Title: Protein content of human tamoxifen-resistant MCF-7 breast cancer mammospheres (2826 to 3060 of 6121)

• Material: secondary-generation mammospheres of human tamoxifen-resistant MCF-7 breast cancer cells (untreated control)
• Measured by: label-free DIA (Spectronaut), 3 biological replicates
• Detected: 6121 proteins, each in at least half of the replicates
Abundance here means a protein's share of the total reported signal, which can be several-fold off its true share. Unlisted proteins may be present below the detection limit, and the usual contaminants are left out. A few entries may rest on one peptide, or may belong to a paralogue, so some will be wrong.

Gene	Protein id	Description	Share (ppm)
TMEM50B	P56557	Transmembrane protein 50B	36
SCAND1	P57086	SCAN domain-containing protein 1	36
MCOLN3	Q8TDD5	Mucolipin-3	36
MRTFB	Q9ULH7	Myocardin-related transcription factor B	36
BAK1	Q16611	Bcl-2 homologous antagonist/killer	36
OCLN	Q16625	Occludin	36
CBX8	Q9HC52	Chromobox protein homolog 8	36
PI4K2A	Q9BTU6	Phosphatidylinositol 4-kinase type 2-alpha	36
TMEM131	Q92545	Transmembrane protein 131	36
BCAR1	P56945	Breast cancer anti-estrogen resistance protein 1	36
FAM32A	Q9Y421	Protein FAM32A	36
FBXO7	Q9Y3I1	F-box only protein 7	36
INTS1	Q8N201	Integrator complex subunit 1	36
NDUFB6	O95139	NADH dehydrogenase [ubiquinone] 1 beta subcomplex subunit 6	36
TAB1	Q15750	TGF-beta-activated kinase 1 and MAP3K7-binding protein 1	36
MGAT5	Q09328	Alpha-1,6-mannosylglycoprotein 6-beta-N-acetylglucosaminyltransferase A	36
TASP1	Q9H6P5	Threonine aspartase 1	36
POLD3	Q15054	DNA polymerase delta subunit 3	36
DNAJC10	Q8IXB1	DnaJ homolog subfamily C member 10	36
LIPA	P38571	Lysosomal acid lipase/cholesteryl ester hydrolase	36
ENDOG	Q14249	Endonuclease G, mitochondrial	36
SNRPD1	P62314	Small nuclear ribonucleoprotein Sm D1	36
FHL2	Q14192	Four and a half LIM domains protein 2	36
RFX1	P22670	MHC class II regulatory factor RFX1	36
RIPK1	Q13546	Receptor-interacting serine/threonine-protein kinase 1	36
FKBP9	O95302	Peptidyl-prolyl cis-trans isomerase FKBP9	36
PKMYT1	Q99640	Membrane-associated tyrosine- and threonine-specific cdc2-inhibitory kinase	36
APLP2	Q06481	Amyloid beta precursor like protein 2	36
DUSP12	Q9UNI6	Dual specificity protein phosphatase 12	36
SFSWAP	Q12872	Splicing factor, suppressor of white-apricot homolog	36
EIF6	P56537	Eukaryotic translation initiation factor 6	36
ANAPC7	Q9UJX3	Anaphase-promoting complex subunit 7	36
KCTD5	Q9NXV2	BTB/POZ domain-containing protein KCTD5	36
MTMR12	Q9C0I1	Myotubularin-related protein 12	36
ALCAM	Q13740	CD166 antigen	36
SCAF4	O95104	SR-related and CTD-associated factor 4	36
ACSS3	Q9H6R3	Acyl-CoA synthetase short-chain family member 3, mitochondrial	36
RGS10	O43665	Regulator of G-protein signaling 10	35
TMED8	Q6PL24	Protein TMED8	35
CCNYL1	Q8N7R7	Cyclin-Y-like protein 1	35
SLC31A1	O15431	High affinity copper uptake protein 1	35
AGTRAP	Q6RW13	Type-1 angiotensin II receptor-associated protein	35
ISG15	P05161	Ubiquitin-like protein ISG15	35
SUGP1	Q8IWZ8	SURP and G-patch domain-containing protein 1	35
SCRN2	Q96FV2	Secernin-2	35
ADPGK	Q9BRR6	ADP-dependent glucokinase	35
GNE	Q9Y223	Bifunctional UDP-N-acetylglucosamine 2-epimerase/N-acetylmannosamine kinase	35
SMARCC1	Q92922	SWI/SNF complex subunit SMARCC1	35
STK10	O94804	Serine/threonine-protein kinase 10	35
PUDP	Q08623	Pseudouridine-5'-phosphatase	35
GBE1	Q04446	1,4-alpha-glucan-branching enzyme	35
PITHD1	Q9GZP4	PITH domain-containing protein 1	35
PET100	P0DJ07	Protein PET100 homolog, mitochondrial	35
PRPS2	P11908	Ribose-phosphate pyrophosphokinase 2	35
COMMD6	Q7Z4G1	COMM domain-containing protein 6	35
SPDEF	O95238	SAM pointed domain-containing Ets transcription factor	35
SEMA4C	Q9C0C4	Semaphorin-4C	35
COA5	Q86WW8	Cytochrome c oxidase assembly factor 5	35
COIL	P38432	Coilin	35
UEVLD	Q8IX04	Ubiquitin-conjugating enzyme E2 variant 3	35
GPR107	Q5VW38	Protein GPR107	35
TMEM87B	Q96K49	Transmembrane protein 87B	35
SFXN2	Q96NB2	Sideroflexin-2	35
PACSIN1	Q9BY11	Protein kinase C and casein kinase substrate in neurons protein 1	35
ARSA	P15289	Arylsulfatase A	35
GRK6	P43250	G protein-coupled receptor kinase 6	35
RBM22	Q9NW64	Pre-mRNA-splicing factor RBM22	35
MFSD5	Q6N075	Molybdate-anion transporter	35
SFXN4	Q6P4A7	Sideroflexin-4	35
COPE	O14579	Coatomer subunit epsilon	35
STAP2	Q9UGK3	Signal-transducing adaptor protein 2	35
INTS13	Q9NVM9	Integrator complex subunit 13	35
MSX2	P35548	Homeobox protein MSX-2	35
SGPP1	Q9BX95	Sphingosine-1-phosphate phosphatase 1	35
ZC3H11A	O75152	Zinc finger CCCH domain-containing protein 11A	35
GPHN	Q9NQX3	Gephyrin	35
STK11IP	Q8N1F8	Serine/threonine-protein kinase 11-interacting protein	35
ANAPC2	Q9UJX6	Anaphase-promoting complex subunit 2	35
WAPL	Q7Z5K2	Wings apart-like protein homolog	35
SCAF8	Q9UPN6	SR-related and CTD-associated factor 8	35
PGAM4	Q8N0Y7	Probable phosphoglycerate mutase 4	35
INTS15	Q96N11	Integrator complex subunit 15	35
PACS1	Q6VY07	Phosphofurin acidic cluster sorting protein 1	35
ZBTB1	Q9Y2K1	Zinc finger and BTB domain-containing protein 1	35
WDR36	Q8NI36	WD repeat-containing protein 36	35
TGS1	Q96RS0	Trimethylguanosine synthase	35
KLHDC4	Q8TBB5	Kelch domain-containing protein 4	35
CRIPT	Q9P021	Cysteine-rich PDZ-binding protein	34
GGPS1	O95749	Geranylgeranyl pyrophosphate synthase	34
NCBP3	Q53F19	Nuclear cap-binding protein subunit 3	34
ADGRG6	Q86SQ4	Adhesion G-protein coupled receptor G6	34
RNMT	O43148	mRNA cap guanine-N(7) methyltransferase	34
CADPS2	Q86UW7	Calcium-dependent secretion activator 2	34
SELENOH	Q8IZQ5	Selenoprotein H	34
USF1	P22415	Upstream stimulatory factor 1	34
CLN8	Q9UBY8	Protein CLN8	34
TSC22D4	Q9Y3Q8	TSC22 domain family protein 4	34
CLUH	O75153	Clustered mitochondria protein homolog	34
ATG2A	Q2TAZ0	Autophagy-related protein 2 homolog A	34
CDC42SE1	Q9NRR8	CDC42 small effector protein 1	34
CHUK	O15111	Inhibitor of nuclear factor kappa-B kinase subunit alpha	34
PPP2R5A	Q15172	Serine/threonine-protein phosphatase 2A 56 kDa regulatory subunit alpha isoform	34
SEC11C	Q9BY50	Signal peptidase complex catalytic subunit SEC11C	34
ZHX3	Q9H4I2	Zinc fingers and homeoboxes protein 3	34
ENPP1	P22413	Ectonucleotide pyrophosphatase/phosphodiesterase family member 1	34
SKIC3	Q6PGP7	Superkiller complex protein 3	34
TNPO1	A0A7P0TBF0	Transportin-1	34
EIF3G	K7ER90	Eukaryotic translation initiation factor 3 subunit G	34
TSPAN6	O43657	Tetraspanin-6	34
CROT	Q9UKG9	Peroxisomal carnitine O-octanoyltransferase	34
RTL8C	A6ZKI3	Retrotransposon Gag-like protein 8C	34
RNF2	Q99496	E3 ubiquitin-protein ligase RING2	34
ABCG2	Q9UNQ0	Broad substrate specificity ATP-binding cassette transporter ABCG2	34
ZC3H13	Q5T200	Zinc finger CCCH domain-containing protein 13	34
PTK7	Q13308	Inactive tyrosine-protein kinase 7	34
CA12	O43570	Carbonic anhydrase 12	34
LDHD	Q86WU2	Probable D-lactate dehydrogenase, mitochondrial	34
TRMT1L	Q7Z2T5	tRNA (guanine(27)-N(2))-dimethyltransferase	34
PAQR4	Q8N4S7	Progestin and adipoQ receptor family member 4	33
SEC24D	O94855	Protein transport protein Sec24D	33
EIF3M	Q7L2H7	Eukaryotic translation initiation factor 3 subunit M	33
PATL1	Q86TB9	Protein PAT1 homolog 1	33
ARHGAP5	Q13017	Rho GTPase-activating protein 5	33
C2orf76	Q3KRA6	UPF0538 protein C2orf76	33
PSMG3	Q9BT73	Proteasome assembly chaperone 3	33
ITFG1	Q8TB96	T-cell immunomodulatory protein	33
LRRC1	Q9BTT6	Leucine-rich repeat-containing protein 1	33
DOHH	Q9BU89	Deoxyhypusine hydroxylase	33
SIRT2	Q8IXJ6	NAD-dependent protein deacetylase sirtuin-2	33
LIN7C	Q9NUP9	Protein lin-7 homolog C	33
USP11	P51784	Ubiquitin carboxyl-terminal hydrolase 11	33
TAF12	Q16514	Transcription initiation factor TFIID subunit 12	33
ZDHHC5	Q9C0B5	Palmitoyltransferase ZDHHC5	33
SETD7	Q8WTS6	Histone-lysine N-methyltransferase SETD7	33
BCL9L	Q86UU0	B-cell CLL/lymphoma 9-like protein	33
L1CAM	P32004	Neural cell adhesion molecule L1	33
SLC3A2	F5H867	4F2 cell-surface antigen heavy chain	33
LCLAT1	Q6UWP7	Lysocardiolipin acyltransferase 1	33
CDC26	Q8NHZ8	Anaphase-promoting complex subunit CDC26	33
RDH13	Q8NBN7	Retinol dehydrogenase 13	33
QRICH1	Q2TAL8	Transcriptional regulator QRICH1	33
TRIOBP	Q9H2D6	TRIO and F-actin-binding protein	33
ADAR	A0A3B3IRQ9	Double-stranded RNA-specific adenosine deaminase	33
POLR2G	P62487	DNA-directed RNA polymerase II subunit RPB7	33
RNF7	Q9UBF6	RING-box protein 2	33
SETD3	Q86TU7	Actin-histidine N-methyltransferase	33
STAM	Q92783	Signal transducing adapter molecule 1	33
HDAC3	O15379	Histone deacetylase 3	33
ALG6	Q9Y672	Dolichyl pyrophosphate Man9GlcNAc2 alpha-1,3-glucosyltransferase	33
BCKDHB	P21953	2-oxoisovalerate dehydrogenase subunit beta, mitochondrial	33
APPBP2	Q92624	Amyloid protein-binding protein 2	33
PCGF3	Q3KNV8	Polycomb group RING finger protein 3	33
VMP1	Q96GC9	Vacuole membrane protein 1	33
SEC22A	Q96IW7	Vesicle-trafficking protein SEC22a	33
FHIP2A	Q5W0V3	FHF complex subunit HOOK interacting protein 2A	33
RANBP10	Q6VN20	Ran-binding protein 10	32
TERF2IP	Q9NYB0	Telomeric repeat-binding factor 2-interacting protein 1	32
HSPA6	P17066	Heat shock 70 kDa protein 6	32
SLC35A3	A0A1W2PNF0	UDP-N-acetylglucosamine transporter	32
FAM83B	Q5T0W9	Protein FAM83B	32
WDR13	A0A087X091	WD repeat-containing protein 13	32
MTHFD2	P13995	Bifunctional methylenetetrahydrofolate dehydrogenase/cyclohydrolase, mitochondrial	32
DNAJB2	P25686	DnaJ homolog subfamily B member 2	32
ANKRD17	O75179	Ankyrin repeat domain-containing protein 17	32
UBE4B	O95155	Ubiquitin conjugation factor E4 B	32
TFB2M	Q9H5Q4	Dimethyladenosine transferase 2, mitochondrial	32
PLEKHA6	Q9Y2H5	Pleckstrin homology domain-containing family A member 6	32
NKTR	P30414	NK-tumor recognition protein	32
ZNF592	Q92610	Zinc finger protein 592	32
DCTD	P32321	Deoxycytidylate deaminase	32
ZNF316	A6NFI3	Zinc finger protein 316	32
PTDSS1	P48651	Phosphatidylserine synthase 1	32
MTX3	Q5HYI7	Metaxin-3	32
SLC25A40	Q8TBP6	Mitochondrial glutathione transporter SLC25A40	32
NFYB	P25208	Nuclear transcription factor Y subunit beta	32
PITPNC1	Q9UKF7	Cytoplasmic phosphatidylinositol transfer protein 1	32
TRIM56	Q9BRZ2	E3 ubiquitin-protein ligase TRIM56	32
USP16	Q9Y5T5	Ubiquitin carboxyl-terminal hydrolase 16	32
TAX1BP1	Q86VP1	Tax1-binding protein 1	32
LGALS3BP	Q08380	Galectin-3-binding protein	32
ZFYVE16	Q7Z3T8	Zinc finger FYVE domain-containing protein 16	32
MCEE	Q96PE7	Methylmalonyl-CoA epimerase, mitochondrial	32
CIAO2B	Q9Y3D0	Cytosolic iron-sulfur assembly component 2B	32
DCTN1	A0A804CDA6	Dynactin subunit 1	32
TSPAN15	O95858	Tetraspanin-15	32
MTARC2	Q969Z3	Mitochondrial amidoxime reducing component 2	32
PPP4R3B	Q5MIZ7	Serine/threonine-protein phosphatase 4 regulatory subunit 3B	32
TAF15	Q92804	TATA-binding protein-associated factor 2N	32
MDK	P21741	Midkine	32
ARAF	P10398	Serine/threonine-protein kinase A-Raf	32
PDCD2L	Q9BRP1	Programmed cell death protein 2-like	32
CBX1	P83916	Chromobox protein homolog 1	32
ARID5B	Q14865	AT-rich interactive domain-containing protein 5B	32
RNF114	Q9Y508	E3 ubiquitin-protein ligase RNF114	32
CCDC43	Q96MW1	Coiled-coil domain-containing protein 43	32
RNPC3	Q96LT9	RNA-binding region-containing protein 3	32
ORC4	O43929	Origin recognition complex subunit 4	32
NUFIP1	Q9UHK0	FMR1-interacting protein NUFIP1	32
DTX3L	Q8TDB6	E3 ubiquitin-protein ligase DTX3L	31
TTC19	Q6DKK2	Tetratricopeptide repeat protein 19, mitochondrial	31
RANBP6	O60518	Ran-binding protein 6	31
NUDT12	Q9BQG2	NAD-capped RNA hydrolase NUDT12	31
POMK	Q9H5K3	Protein O-mannose kinase	31
MED14	O60244	Mediator of RNA polymerase II transcription subunit 14	31
C1orf122	Q6ZSJ8	Uncharacterized protein C1orf122	31
RAI14	Q9P0K7	Ankycorbin	31
COQ3	Q9NZJ6	Ubiquinone biosynthesis O-methyltransferase, mitochondrial	31
KEAP1	Q14145	Kelch-like ECH-associated protein 1	31
VPS51	Q9UID3	Vacuolar protein sorting-associated protein 51 homolog	31
TXNIP	Q9H3M7	Thioredoxin-interacting protein	31
DDX51	Q8N8A6	ATP-dependent RNA helicase DDX51	31
DHRS7B	Q6IAN0	Dehydrogenase/reductase SDR family member 7B	31
SNRNP27	Q8WVK2	U4/U6.U5 small nuclear ribonucleoprotein 27 kDa protein	31
PPP1R12A	O14974	Protein phosphatase 1 regulatory subunit 12A	31
MMADHC	Q9H3L0	Cobalamin trafficking protein CblD	31
ZCCHC8	Q6NZY4	Zinc finger CCHC domain-containing protein 8	31
MAD1L1	Q9Y6D9	Mitotic spindle assembly checkpoint protein MAD1	31
RCC1L	Q96I51	RCC1-like G exchanging factor-like protein	31
SLC66A3	Q8N755	Solute carrier family 66 member 3	31
UNC45A	Q9H3U1	Protein unc-45 homolog A	31
LUC7L3	O95232	Luc7-like protein 3	31
RPP14	O95059	Ribonuclease P protein subunit p14	31
STK3	Q13188	Serine/threonine-protein kinase 3	31
SPATA20	Q8TB22	Spermatogenesis-associated protein 20	31
UTP3	Q9NQZ2	Something about silencing protein 10	31
RPS19BP1	Q86WX3	Active regulator of SIRT1	31
FAM114A1	Q8IWE2	Protein NOXP20	31
BSDC1	Q9NW68	BSD domain-containing protein 1	31
COX15	Q7KZN9	Heme A synthase COX15	31
LAMC1	P11047	Laminin subunit gamma-1	31
CRTAP	O75718	Cartilage-associated protein	31
CDS2	O95674	Phosphatidate cytidylyltransferase 2	31
EIF2B2	P49770	Translation initiation factor eIF2B subunit beta	31
TM2D3	Q9BRN9	TM2 domain-containing protein 3	31
SERINC3	Q13530	Serine incorporator 3	31